Sulfur acceptor protein CsdE (csdE) in Escherichia coli

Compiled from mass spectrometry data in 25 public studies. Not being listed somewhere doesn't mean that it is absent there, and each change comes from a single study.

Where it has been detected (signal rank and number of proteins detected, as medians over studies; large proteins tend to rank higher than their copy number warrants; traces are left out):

cultured cells (Escherichia coli with Escherichia virus T7) | rank 1100 of 2700 (1 study)
cultured cells (Escherichia coli with Piromyces finnis) | rank 1000 of 1600 (1 study)
cultured cells | rank 1200 of 2100 (23 studies, middle half 1000 to 1300)
biofilm | rank 1500 of 2500 (1 study)

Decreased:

biofilms of Escherichia coli strain Ec223 | TMN vs water control | 1.9x (n=4)
Escherichia coli K-12 MG1655 cells grown in Gutnick minimal medium and nitrogen-starved for 24 h | hfq deletion vs wild type | 1.5x (n=3)